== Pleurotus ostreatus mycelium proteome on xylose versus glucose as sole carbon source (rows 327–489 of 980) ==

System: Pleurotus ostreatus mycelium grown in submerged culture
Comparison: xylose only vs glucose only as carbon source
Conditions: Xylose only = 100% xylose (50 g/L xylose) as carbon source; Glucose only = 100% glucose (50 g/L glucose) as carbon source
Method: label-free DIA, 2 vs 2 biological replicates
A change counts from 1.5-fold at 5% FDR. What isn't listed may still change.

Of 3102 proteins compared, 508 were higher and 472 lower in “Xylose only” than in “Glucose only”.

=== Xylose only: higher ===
UBC core domain-containing protein (PLEOSDRAFT_1088650)  2.3x, 2/2 agree, q=0.0005
Signal peptidase complex catalytic subunit SEC11 (PLEOSDRAFT_1111975)  2.3x, 2/2 agree, q=0.002
Oxidoreductase (PLEOSDRAFT_1063969)  2.3x, 2/2 agree, q=0.0007
VWFA domain-containing protein (PLEOSDRAFT_1060441)  2.3x, 2/2 agree, q=0.02
ClpP/crotonase (PLEOSDRAFT_1092991)  2.3x, 2/2 agree, q=0.0003
NTP_transf_9 domain-containing protein (PLEOSDRAFT_1114477)  2.3x, 2/2 agree, q=0.03
Adenosine kinase (PLEOSDRAFT_1088759)  2.3x, 2/2 agree, q=0.0004
NAD(P)-binding protein (PLEOSDRAFT_1049799)  2.3x, 2/2 agree, q=0.0008
Aldedh domain-containing protein (PLEOSDRAFT_1035257)  2.3x, 2/2 agree, q=0.008
FAD-binding FR-type domain-containing protein (PLEOSDRAFT_1112155)  2.3x, 2/2 agree, q=0.007
Putative NUZM, NADH-ubiquinone oxidoreductase 21.3 kDa subunit (PLEOSDRAFT_1093287)  2.3x, 2/2 agree, q=0.0009
HABP4_PAI-RBP1 domain-containing protein (PLEOSDRAFT_1111477)  2.3x, 2/2 agree, q=0.0006
Fumarate hydratase (PLEOSDRAFT_1074958)  2.3x, 2/2 agree, q=0.0004
SCP2 domain-containing protein (PLEOSDRAFT_1097781)  2.3x, 2/2 agree, q=0.002
Membrane-associated proteins in eicosanoid and glutathione metabolism (PLEOSDRAFT_155703)  2.3x, 2/2 agree, q=0.0008
DUF1688-domain-containing protein (PLEOSDRAFT_1049340)  2.2x, 2/2 agree, q=0.0006
5-oxoprolinase (PLEOSDRAFT_1033289)  2.2x, 2/2 agree, q=0.0004
Inositol-1-monophosphatase (PLEOSDRAFT_1037669)  2.2x, 2/2 agree, q=0.03
UBC core domain-containing protein (PLEOSDRAFT_1091903)  2.2x, 2/2 agree, q=0.005
DNase I-like protein (PLEOSDRAFT_52019)  2.2x, 2/2 agree, q=0.003
Citrate synthase (PLEOSDRAFT_1113795)  2.2x, 2/2 agree, q=0.002
Reverse transcriptase domain-containing protein (PLEOSDRAFT_50685)  2.2x, 2/2 agree, q=0.01
Carboxylic ester hydrolase (PLEOSDRAFT_1047807)  2.2x, 2/2 agree, q=0.002
RRM domain-containing protein (PLEOSDRAFT_1076728)  2.2x, 2/2 agree, q=0.01
Synaptobrevin homolog YKT6 (PLEOSDRAFT_1068429)  2.2x, 2/2 agree, q=0.002
TauD domain-containing protein (PLEOSDRAFT_1096284)  2.2x, 2/2 agree, q=0.0005
Epimerase domain-containing protein (PLEOSDRAFT_51149)  2.2x, 2/2 agree, q=0.006
NMO domain-containing protein (PLEOSDRAFT_1066840)  2.2x, 2/2 agree, q=0.0004
Voltage-dependent ion-selective channel (PLEOSDRAFT_1094158)  2.2x, 2/2 agree, q=0.0006
Hydroxymethylglutaryl-CoA synthase (PLEOSDRAFT_1071633)  2.2x, 2/2 agree, q=0.0007
Carboxylic ester hydrolase (PLEOSDRAFT_1078816)  2.2x, 2/2 agree, q=0.008
Thioredoxin domain-containing protein (PLEOSDRAFT_40885)  2.2x, 2/2 agree, q=0.0005
RRM domain-containing protein (PLEOSDRAFT_1053317)  2.2x, 2/2 agree, q=0.009
Lanosterol 14-alpha-demethylase (PLEOSDRAFT_1047295)  2.2x, 2/2 agree, q=0.002
Acetyl-coenzyme A synthetase (PLEOSDRAFT_1091136)  2.1x, 2/2 agree, q=0.0004
BTB domain-containing protein (PLEOSDRAFT_1052017)  2.1x, 2/2 agree, q=0.002
FAS1 domain-containing protein (PLEOSDRAFT_1092386)  2.1x, 2/2 agree, q=0.0004
Methyltransferase (PLEOSDRAFT_52988)  2.1x, 2/2 agree, q=0.002
IF3_C domain-containing protein (PLEOSDRAFT_1102869)  2.1x, 2/2 agree, q=0.008
SGL domain-containing protein (PLEOSDRAFT_1076863)  2.1x, 2/2 agree, q=0.0009
Cytochrome c oxidase assembly factor 3 (PLEOSDRAFT_1038450)  2.1x, 2/2 agree, q=0.003
Mitochondrial ribosomal protein L11 (PLEOSDRAFT_1075979)  2.1x, 2/2 agree, q=0.002
t-SNARE coiled-coil homology domain-containing protein (PLEOSDRAFT_175704)  2.1x, 2/2 agree, q=0.03
Thioredoxin domain-containing protein (PLEOSDRAFT_1090141)  2.1x, 2/2 agree, q=0.002
Mitochondrial carrier (PLEOSDRAFT_1090865)  2.1x, 2/2 agree, q=0.0009
Thioredoxin domain-containing protein (PLEOSDRAFT_1059662)  2.1x, 2/2 agree, q=0.0005
3-hydroxybutyryl-CoA dehydrogenase (PLEOSDRAFT_157751)  2.1x, 2/2 agree, q=0.0004
Carboxymuconolactone decarboxylase (PLEOSDRAFT_1068280)  2.1x, 2/2 agree, q=0.003
Amidohydro_3 domain-containing protein (PLEOSDRAFT_1041848)  2.1x, 2/2 agree, q=0.0006
Fructose-bisphosphatase (PLEOSDRAFT_1110500)  2.1x, 2/2 agree, q=0.0005
Copper radical oxidase (PLEOSDRAFT_28718)  2.1x, 2/2 agree, q=0.001
Mitochondrial import receptor subunit tom40 (PLEOSDRAFT_1052162)  2.1x, 2/2 agree, q=0.0008
Fructose-bisphosphate aldolase (PLEOSDRAFT_1088861)  2.1x, 2/2 agree, q=0.0007
Carn_acyltransf domain-containing protein (PLEOSDRAFT_1068891)  2.1x, 2/2 agree, q=0.0005
Erg10, acetyl-CoA C-acetyltransferase (PLEOSDRAFT_185903)  2.1x, 2/2 agree, q=0.0005
Uncharacterized protein (PLEOSDRAFT_60725)  2.1x, 2/2 agree, q=0.004
ADF-H domain-containing protein (PLEOSDRAFT_1099406)  2.1x, 2/2 agree, q=0.0007
FAA_hydrolase domain-containing protein (PLEOSDRAFT_1093612)  2.1x, 2/2 agree, q=0.0005
3-hydroxyisobutyrate dehydrogenase (PLEOSDRAFT_1091635)  2.1x, 2/2 agree, q=0.0007
Aldo_ket_red domain-containing protein (PLEOSDRAFT_1053140)  2.1x, 2/2 agree, q=0.0005
Peptidase C15, pyroglutamyl peptidase I-like protein (PLEOSDRAFT_1089493)  2.1x, 2/2 agree, q=0.002
NAD(P)H-hydrate epimerase (PLEOSDRAFT_1044314)  2.1x, 2/2 agree, q=0.004
Succinate--CoA ligase (PLEOSDRAFT_1095962)  2x, 2/2 agree, q=0.0004
Aldehyde dehydrogenase (NAD(+)) (PLEOSDRAFT_153474)  2x, 2/2 agree, q=0.0009
Glycoside hydrolase family 5 protein (PLEOSDRAFT_1095040)  2x, 2/2 agree, q=0.0007
DUF1014-domain-containing protein (PLEOSDRAFT_1061672)  2x, 2/2 agree, q=0.02
Glycoside hydrolase family 3 protein (PLEOSDRAFT_1074900)  2x, 2/2 agree, q=0.001
Alcohol oxidase (PLEOSDRAFT_1067243)  2x, 2/2 agree, q=0.003
Methyltransf_2 domain-containing protein (PLEOSDRAFT_1058320)  2x, 2/2 agree, q=0.04
G3BP-like protein (PLEOSDRAFT_43137)  2x, 2/2 agree, q=0.002
Peptidyl-prolyl cis-trans isomerase (PLEOSDRAFT_1058252)  2x, 2/2 agree, q=0.002
THUMP domain-containing protein (PLEOSDRAFT_174572)  2x, 2/2 agree, q=0.01
Peptidase A1 domain-containing protein (PLEOSDRAFT_1101116)  2x, 2/2 agree, q=0.005
NAD(P)-binding protein (PLEOSDRAFT_1112569)  2x, 2/2 agree, q=0.003
Peptidase A1 domain-containing protein (PLEOSDRAFT_1049564)  2x, 2/2 agree, q=0.04
NAD(P)-binding protein (PLEOSDRAFT_53056)  2x, 2/2 agree, q=0.004
Ribosomal protein S6 (PLEOSDRAFT_1056572)  2x, 2/2 agree, q=0.003
Carbamoyl-phosphate synthase (glutamine-hydrolyzing) (PLEOSDRAFT_1064990)  2x, 2/2 agree, q=0.002
54S ribosomal protein L49 (PLEOSDRAFT_30852)  2x, 2/2 agree, q=0.004
Carbonic anhydrase (PLEOSDRAFT_1029704)  2x, 2/2 agree, q=0.007
Streptomycin biosynthesis protein StrI (PLEOSDRAFT_1063919)  2x, 2/2 agree, q=0.001

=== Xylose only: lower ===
GMC_OxRdtase_N domain-containing protein (PLEOSDRAFT_154703)  2.2x, 2/2 agree, q=0.002
Ser-Thr-rich glycosyl-phosphatidyl-inositol-anchored membrane family-domain-containing protein (PLEOSDRAFT_1066640)  2.2x, 2/2 agree, q=0.005
Glycoside hydrolase family 16 protein (PLEOSDRAFT_1064585)  2.2x, 2/2 agree, q=0.0006
Asparagine--tRNA ligase (PLEOSDRAFT_14441)  2.2x, 2/2 agree, q=0.009
High mobility group protein I/Y (PLEOSDRAFT_1069390)  2.2x, 2/2 agree, q=0.02
RRM domain-containing protein (PLEOSDRAFT_1103140)  2.1x, 2/2 agree, q=0.002
GDP-Man:Man(3)GlcNAc(2)-PP-Dol alpha-1,2-mannosyltransferase (PLEOSDRAFT_1067004)  2.1x, 2/2 agree, q=0.03
FAD-binding PCMH-type domain-containing protein (PLEOSDRAFT_62084)  2.1x, 2/2 agree, q=0.001
Chitin deacetylase (PLEOSDRAFT_175606)  2.1x, 2/2 agree, q=0.01
Short-chain dehydrogenase (PLEOSDRAFT_1054987)  2.1x, 2/2 agree, q=0.0007
TRP domain-containing protein (PLEOSDRAFT_1055618)  2.1x, 2/2 agree, q=0.03
Ribosomal_L2_C domain-containing protein (PLEOSDRAFT_1064355)  2.1x, 2/2 agree, q=0.0008
ArAE_2_N domain-containing protein (PLEOSDRAFT_1036613)  2.1x, 2/2 agree, q=0.006
Uncharacterized protein (PLEOSDRAFT_1089612)  2.1x, 2/2 agree, q=0.0008
KOW domain-containing protein (PLEOSDRAFT_1091506)  2.1x, 2/2 agree, q=0.007
Fiber protein (PLEOSDRAFT_1046098)  2.1x, 2/2 agree, q=0.006
60S ribosomal protein L11 (PLEOSDRAFT_1089796)  2.1x, 2/2 agree, q=0.0006
EF-hand (PLEOSDRAFT_1068398)  2.1x, 2/2 agree, q=0.0007
P-loop containing nucleoside triphosphate hydrolase protein (PLEOSDRAFT_1094555)  2.1x, 2/2 agree, q=0.001
Amidohydro-rel domain-containing protein (PLEOSDRAFT_1093492)  2.1x, 2/2 agree, q=0.0005
TPR_REGION domain-containing protein (PLEOSDRAFT_1032388)  2.1x, 2/2 agree, q=0.01
Alpha/beta-hydrolase (PLEOSDRAFT_27773)  2.1x, 2/2 agree, q=0.001
SUN domain-containing protein (PLEOSDRAFT_1097832)  2.1x, 2/2 agree, q=0.004
Abhydrolase_3 domain-containing protein (PLEOSDRAFT_1099184)  2.1x, 2/2 agree, q=0.003
COesterase domain-containing protein (PLEOSDRAFT_1077368)  2.1x, 2/2 agree, q=0.02
BHLH domain-containing protein (PLEOSDRAFT_1063138)  2.1x, 2/2 agree, q=0.004
Zn(2)-C6 fungal-type domain-containing protein (PLEOSDRAFT_1112903)  2.1x, 2/2 agree, q=0.006
Peptidase S28 (PLEOSDRAFT_1105014)  2.1x, 2/2 agree, q=0.002
Protein priA (PLEOSDRAFT_1088534)  2.1x, 2/2 agree, q=0.01
Protein kinase domain-containing protein (PLEOSDRAFT_174681)  2x, 2/2 agree, q=0.01
Cytochrome c oxidase subunit (COX6B)  2x, 2/2 agree, q=0.002
Mitochondrial intermembrane space import and assembly protein 40 (PLEOSDRAFT_16785)  2x, 2/2 agree, q=0.02
Amidase domain-containing protein (PLEOSDRAFT_20196)  2x, 2/2 agree, q=0.02
Peptide hydrolase (PLEOSDRAFT_1089035)  2x, 2/2 agree, q=0.0007
Clathrin light chain (PLEOSDRAFT_1056755)  2x, 2/2 agree, q=0.002
Splicing factor, CC1-like protein (PLEOSDRAFT_49497)  2x, 2/2 agree, q=0.001
Argonaute-like protein (PLEOSDRAFT_1060211)  2x, 2/2 agree, q=0.001
Thioredoxin reductase (PLEOSDRAFT_1062334)  2x, 2/2 agree, q=0.0006
RING-type domain-containing protein (PLEOSDRAFT_1113180)  2x, 2/2 agree, q=0.009
SH3 domain-containing protein (PLEOSDRAFT_1062419)  2x, 2/2 agree, q=0.04
Acetolactate synthase (PLEOSDRAFT_1045604)  2x, 2/2 agree, q=0.001
Glycoside hydrolase family 2 protein (PLEOSDRAFT_1064378)  2x, 2/2 agree, q=0.0005
NAD(P)-bd_dom domain-containing protein (PLEOSDRAFT_1088364)  2x, 2/2 agree, q=0.003
DUF4149 domain-containing protein (PLEOSDRAFT_1111332)  2x, 2/2 agree, q=0.001
Ribosomal_L18_c domain-containing protein (PLEOSDRAFT_1055401)  2x, 2/2 agree, q=0.0006
Palmitoyltransferase (PLEOSDRAFT_1114185)  2x, 2/2 agree, q=0.007
Protein YIF1 (PLEOSDRAFT_1079512)  2x, 2/2 agree, q=0.007
IgA peptidase M64-domain-containing protein (PLEOSDRAFT_160139)  2x, 2/2 agree, q=0.002
Coatomer subunit zeta (PLEOSDRAFT_1056747)  2x, 2/2 agree, q=0.009
PARP-type domain-containing protein (PLEOSDRAFT_1054254)  2x, 2/2 agree, q=0.001
PKS_ER domain-containing protein (PLEOSDRAFT_1061445)  2x, 2/2 agree, q=0.008
Sec39 domain-containing protein (PLEOSDRAFT_1062904)  2x, 2/2 agree, q=0.02
DUF155 domain-containing protein (PLEOSDRAFT_1109489)  2x, 2/2 agree, q=0.003
Protein kinase domain-containing protein (PLEOSDRAFT_159574)  2x, 2/2 agree, q=0.02
Phospholipid-transporting ATPase (PLEOSDRAFT_1091296)  2x, 2/2 agree, q=0.003
Actinin-like protein (PLEOSDRAFT_1106817)  2x, 2/2 agree, q=0.0009
Ubiquitin-like protein ATG12 (PLEOSDRAFT_174811)  2x, 2/2 agree, q=0.01
DAO domain-containing protein (PLEOSDRAFT_49167)  2x, 2/2 agree, q=0.03
TRAPPC10 domain-containing protein (PLEOSDRAFT_48459)  2x, 2/2 agree, q=0.02
WD_REPEATS_REGION domain-containing protein (PLEOSDRAFT_1105639)  2x, 2/2 agree, q=0.008
Ribosomal_S13_N domain-containing protein (PLEOSDRAFT_1091806)  1.9x, 2/2 agree, q=0.0008
Histone H1 (PLEOSDRAFT_1110641)  1.9x, 2/2 agree, q=0.002
Stress-response A/B barrel domain-containing protein (PLEOSDRAFT_158548)  1.9x, 2/2 agree, q=0.006
Transcription regulator (PLEOSDRAFT_1112676)  1.9x, 2/2 agree, q=0.001
Alpha-1,4 glucan phosphorylase (PLEOSDRAFT_1058949)  1.9x, 2/2 agree, q=0.001
60S ribosomal protein L8 (PLEOSDRAFT_30562)  1.9x, 2/2 agree, q=0.0009
FAD-binding PCMH-type domain-containing protein (PLEOSDRAFT_1091202)  1.9x, 2/2 agree, q=0.005
SurE domain-containing protein (PLEOSDRAFT_1114133)  1.9x, 2/2 agree, q=0.01
SHSP domain-containing protein (PLEOSDRAFT_1090145)  1.9x, 2/2 agree, q=0.001
60S ribosomal protein L27 (PLEOSDRAFT_1087603)  1.9x, 2/2 agree, q=0.001
SEC7 domain-containing protein (PLEOSDRAFT_1040728)  1.9x, 2/2 agree, q=0.005
Carboxypeptidase (PLEOSDRAFT_1062321)  1.9x, 2/2 agree, q=0.0006
SIN1-domain-containing protein (PLEOSDRAFT_177264)  1.9x, 2/2 agree, q=0.01
60S ribosomal protein L31 (PLEOSDRAFT_1060402)  1.9x, 2/2 agree, q=0.002
KOW domain-containing protein (PLEOSDRAFT_1016358)  1.9x, 2/2 agree, q=0.0009
40S ribosomal protein S14 (PLEOSDRAFT_1068404)  1.9x, 2/2 agree, q=0.004
Alcohol acetyltransferase (PLEOSDRAFT_1111661)  1.9x, 2/2 agree, q=0.02
40S ribosomal protein S1 (RPS1)  1.9x, 2/2 agree, q=0.002
Endo/exonuclease/phosphatase domain-containing protein (PLEOSDRAFT_1095212)  1.9x, 2/2 agree, q=0.04
AP complex subunit sigma (PLEOSDRAFT_1078398)  1.9x, 2/2 agree, q=0.004
Oxidoreductase (PLEOSDRAFT_1071269)  1.9x, 2/2 agree, q=0.004
NAD(P)-binding protein (PLEOSDRAFT_165816)  1.9x, 2/2 agree, q=0.002